== ATP8A2 (Phospholipid-transporting ATPase IB), Homo sapiens [Q9NTI2] ==

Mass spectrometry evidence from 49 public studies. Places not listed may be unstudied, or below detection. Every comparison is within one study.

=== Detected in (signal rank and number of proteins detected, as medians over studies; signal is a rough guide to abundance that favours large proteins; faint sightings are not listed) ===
  entorhinal cortex: rank 410 of 4800 (1 study)
  motor cortex: rank 390 of 3000 (1 study)
  iPSC-derived cortical neurons: rank 520 of 4600 (1 study)
  SK-MEL-239 cells: rank 1300 of 4700 (1 study)
  hippocampus: rank 1500 of 5300 (1 study)
  CA1 region of hippocampus: rank 1500 of 5300 (1 study)
  lens: rank 680 of 980 (1 study)
  perirhinal cortex: rank 1500 of 4900 (1 study)
  testis: rank 1000 of 2000 (1 study)
  prefrontal cortex: rank 2200 of 8500 (1 study)
  induced neurons: rank 2200 of 6400 (3 studies, 2200 to 4000)
  iPSC-derived neurons: rank 2300 of 6900 (3 studies, 2100 to 2500)
  left atrium: rank 2200 of 5300 (1 study)
  sperm: rank 2200 of 4500 (4 studies, 1400 to 2400)
  HBEC3-KT cells: rank 2200 of 4600 (1 study)
  cortical organoids: rank 2400 of 5500 (2 studies, 2200 to 2700)
  white matter: rank 2900 of 6900 (1 study)
  craniopharyngioma: rank 2600 of 5300 (1 study)
  right atrium: rank 2600 of 5300 (1 study)
  left ventricle: rank 2700 of 5000 (1 study)
  temporal lobe: rank 2400 of 3800 (1 study)
  hippocampal graft (Homo sapiens with Mus musculus): rank 3500 of 7600 (1 study)
  brain: rank 2800 of 4700 (3 studies, 2600 to 3600)
  cerebral cortex: rank 3300 of 5600 (3 studies, 3200 to 3600)
  temporal cortex: rank 2900 of 4300 (1 study)
  synovial membrane: rank 3800 of 7000 (1 study)
  iPSC-derived dopaminergic neurons: rank 4300 of 8800 (1 study)
  TT cells: rank 4800 of 8100 (1 study)
  cerebral organoids: rank 4900 of 7800 (1 study)
  iPSC-derived neural cells: rank 5400 of 8300 (1 study)
  melanoma: rank 5100 of 7300 (1 study)
  Merkel cell carcinoma xenograft tumor (Homo sapiens with Mus musculus): rank 6400 of 11000 (1 study)

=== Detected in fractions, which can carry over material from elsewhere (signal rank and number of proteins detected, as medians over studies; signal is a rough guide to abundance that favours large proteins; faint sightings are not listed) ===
  lens, urea-insoluble fraction: rank 59 of 400 (1 study)
  iPSC-derived motor neurons, synaptosomes: rank 840 of 3300 (1 study)

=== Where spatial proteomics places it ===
  plasma membrane: iNeurons

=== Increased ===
  cortical organoids (IDMA medium) vs undifferentiated iPSCs — 10-week cortical organoids differentiated from human induced pluripotent stem cells vs human induced pluripotent stem cells (UCLiOO017-A-1 line) — quantified only in IDMA organoid (n=3)
  cortical organoids (BrainPhys medium) vs undifferentiated iPSCs — 10-week cortical organoids differentiated from human induced pluripotent stem cells vs human induced pluripotent stem cells (UCLiOO017-A-1 line) — quantified only in BrainPhys organoid (n=3)
  14 days of differentiation (PBS) vs undifferentiated — human neural stem cells differentiated in culture for 14 days vs human neural stem cells in culture — quantified only in PBS (n=3)
  Ngn2-induced neurons (18 days) vs hiPSCs — human hiPSC-derived Ngn2-induced neurons vs human hiPSCs — 9.6x (n=2)
  day 2 vs day 0 of neuronal differentiation — H9 human embryonic stem cells differentiating into induced neurons by NGN2 induction — 1.5x (n=2)
  day 8 vs day 0 of neuronal differentiation — H9 human embryonic stem cells differentiating into induced neurons by NGN2 induction — 1.7x (n=2)
  day 10 vs day 0 of neuronal differentiation — H9 human embryonic stem cells differentiating into induced neurons by NGN2 induction — 2.6x (n=2)
  day 12 vs day 0 of neuronal differentiation — H9 human embryonic stem cells differentiating into induced neurons by NGN2 induction — 3.1x (n=2)
  Torin vs untreated, in quintuple ER-phagy receptor knockout — day-12 induced neurons derived from human H9 embryonic stem cells — 1.3x (n=3)
  9 days of differentiation vs undifferentiated iPSCs — human iPSC-derived NGN2-induced glial-free excitatory neurons (igNeurons) differentiated from iPSCs — quantified only in Day 9 (n=3)
  day 40 neurons vs undifferentiated iPSCs — human iPSC-derived NGN2-induced glial-free excitatory neurons (igNeurons) differentiated from iPSCs — quantified only in Day 40 (n=3)
  day 7 of neuronal induction vs undifferentiated iPSCs — human iPSC-derived cells carrying doxycycline-inducible NGN2, cultured feeder-free — quantified only in Day 7 neurons (n=3)
  day 14 of neuronal induction vs undifferentiated iPSCs — human iPSC-derived cells carrying doxycycline-inducible NGN2, cultured feeder-free — quantified only in Day 14 neurons (n=3)
  day 10 of neuronal differentiation vs undifferentiated iPSCs — human KOLF2.1J iPSCs differentiated into neurons in culture — 2.1x (n=5)
  day 14 of neuronal differentiation vs undifferentiated iPSCs — human KOLF2.1J iPSCs differentiated into neurons in culture — 3.8x (n=5)
  day 21 of neuronal differentiation vs undifferentiated iPSCs — human KOLF2.1J iPSCs differentiated into neurons in culture — 4.4x (n=5)
  day 28 of neuronal differentiation vs undifferentiated iPSCs — human KOLF2.1J iPSCs differentiated into neurons in culture — 5.6x (n=5)
  day 60 vs day 40 — intact dorsal forebrain-enriched telencephalic organoids grown from human H9 embryonic stem cells — 1.4x (n=3)
  day 90 vs day 60 — intact dorsal forebrain-enriched telencephalic organoids grown from human H9 embryonic stem cells — 1.3x (n=3)
  TA shRNA knockdown vs wild type (10 days) — human WaGa Merkel cell carcinoma cells — 1.6x (n=3)

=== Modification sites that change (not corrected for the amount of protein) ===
  S23 phosphorylation (Q9NTI2): 10% serum (10 min) vs untreated — human ML-1 cells — 3.9x higher (n=4)
  S23 phosphorylation (Q9NTI2): DYRK1B-SFB overexpression (doxycycline, 36 h) vs DYRK1B control line — human RPE1 epithelial cells — 5x higher (n=2)
  S23 phosphorylation (Q9NTI2): differentiated adipocytes (solvent) vs preadipocytes — differentiated human SGBS adipocytes at day 12 vs human SGBS preadipocytes — quantified only in preadipocytes (n=4)